## Hypsibius exemplaris Lissencephaly-1 homolog (BV898_04269)

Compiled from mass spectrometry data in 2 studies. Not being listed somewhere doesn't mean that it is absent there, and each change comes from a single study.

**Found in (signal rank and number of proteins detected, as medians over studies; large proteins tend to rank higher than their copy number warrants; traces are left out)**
  whole body: no. 620 of 2000 (1 study)
  whole organism: no. 740 of 2700 (1 study)

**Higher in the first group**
  whole adult Hypsibius exemplaris tardigrades | 500 Gy gamma irradiation with 18 h recovery vs untreated | 3.8x (n=3)